# Muscle M-line assembly protein unc-89 (unc-89), Caenorhabditis elegans

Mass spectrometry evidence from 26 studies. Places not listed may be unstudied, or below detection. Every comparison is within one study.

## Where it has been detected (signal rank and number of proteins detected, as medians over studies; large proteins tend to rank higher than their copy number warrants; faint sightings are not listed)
young adult  #29 of 4900 (3 studies, 3 to 180)
whole animal  #220 of 4700 (4 studies, 170 to 1200)
L4 larva  #780 of 3800 (2 studies, 620 to 940)
whole organism  #790 of 3800 (7 studies, 94 to 1700)
dauer larva  #760 of 3100 (1 study)
whole worm  #560 of 1400 (1 study)
whole body  #1100 of 5200 (6 studies, 250 to 2600)
gravid adult  #1200 of 3400 (1 study)
adult worm  #1100 of 2100 (1 study)
larva  #1500 of 3300 (1 study)

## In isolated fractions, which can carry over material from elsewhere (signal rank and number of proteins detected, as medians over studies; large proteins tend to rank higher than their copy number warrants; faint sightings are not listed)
whole animal, insoluble fraction  #420 of 3900 (1 study)

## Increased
metformin (100 mM) vs untreated, in wild-type worms — whole wild-type Caenorhabditis elegans worms grown on E. coli — 1.7× (n=3)

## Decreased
L3 larvae (exiting dauer) vs dauer larvae — whole daf-2(e1370) mutant Caenorhabditis elegans larvae — 5.5× (n=3)

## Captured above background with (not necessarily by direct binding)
anti-Lys48-linked polyubiquitin IP vs anti-FLAG control IP — immunoprecipitates from wild-type Caenorhabditis elegans at day 5 of adulthood — quantified only in K48 polyUb IP (n=3)
Sip1 pull-down vs pre-immune serum control, at 20 °C — antiserum co-immunoprecipitations from lysate of mixed-stage Caenorhabditis elegans worms — quantified only in Sip1 20 °C (n=3)